SYNGR3 (Synaptogyrin-3) in Bos taurus

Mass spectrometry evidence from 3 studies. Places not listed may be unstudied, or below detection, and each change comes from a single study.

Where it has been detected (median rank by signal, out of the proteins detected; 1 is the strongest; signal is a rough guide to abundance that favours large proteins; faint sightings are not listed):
* cerebral cortex [rank 550 of 1200 (1 study)]
* arcuate nucleus [rank 2400 of 4300 (1 study)]

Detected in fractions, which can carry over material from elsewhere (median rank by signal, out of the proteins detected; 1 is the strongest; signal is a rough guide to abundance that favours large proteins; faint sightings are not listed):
* rod outer segments, membranes [rank 720 of 2900 (1 study)]